Arabidopsis thaliana VPS41 (Vacuolar protein sorting-associated protein 41 homolog)

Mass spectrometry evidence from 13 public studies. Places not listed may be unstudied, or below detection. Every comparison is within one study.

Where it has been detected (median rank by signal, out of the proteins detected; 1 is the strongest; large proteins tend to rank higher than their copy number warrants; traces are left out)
root  no. 2000 of 6600 (5 studies, 1200 to 3100)
leaf epidermis (Arabidopsis thaliana with Fusarium graminearum)  no. 1800 of 3600 (1 study)
leaf epidermis  no. 1900 of 3700 (1 study)
shoot  no. 2700 of 6100 (2 studies, 2400 to 3000)
seedling  no. 2700 of 5400 (3 studies, 2100 to 3100)
seed  no. 4600 of 7800 (1 study)

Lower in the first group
seeds of Arabidopsis thaliana accession Cvi-0 vs seeds of Arabidopsis thaliana accession Col-0; Cvi-0 vs Col-0, imbibed seeds, monosomal fraction: 3.7-fold (n=3)
seeds of Arabidopsis thaliana accession Cvi-0 vs seeds of Arabidopsis thaliana accession Col-0; Cvi-0 vs Col-0, imbibed seeds, polysomal fraction: 2.4-fold (n=3)
Arabidopsis thaliana plants; nitrogen starvation vs control with nitrogen, in atg5 knockout: 1.9-fold (n=4)
Arabidopsis thaliana plants; nitrogen starvation vs control with nitrogen, in atg7 knockout: 4.1-fold (n=4)
Arabidopsis thaliana plants; nitrogen starvation vs control with nitrogen, in atg8 nine-gene mutant: 1.6-fold (n=4)

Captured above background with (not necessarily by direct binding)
anti-GFP pull-downs from leaves of adult Arabidopsis thaliana plants inoculated with Pseudomonas syringae pv. tomato DC3000 hrcC-; YFP-RH3 pull-down vs untransformed control, Pst DC3000 hrcC- inoculated: 5.4-fold (n=3)
click-enriched newly synthesized proteins from Arabidopsis thaliana seedlings; AHA-labelled click enrichment vs no-AHA control: 2.3-fold (n=4)